== ctsc.S (Cathepsin C) in Xenopus laevis [A0A1L8HAZ7] ==

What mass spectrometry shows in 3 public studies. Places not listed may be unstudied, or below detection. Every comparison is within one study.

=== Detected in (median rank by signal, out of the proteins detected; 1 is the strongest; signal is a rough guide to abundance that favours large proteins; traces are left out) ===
- oocytes	rank 390 of 5100 (1 study)
- animal cap blastomeres	rank 180 of 740 (1 study)
- D11 blastomere	rank 210 of 430 (1 study)

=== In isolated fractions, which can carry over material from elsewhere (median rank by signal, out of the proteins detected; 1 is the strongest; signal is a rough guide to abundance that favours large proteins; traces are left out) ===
- D11 blastomere, aspirated subcellular portion	rank 250 of 1200 (1 study)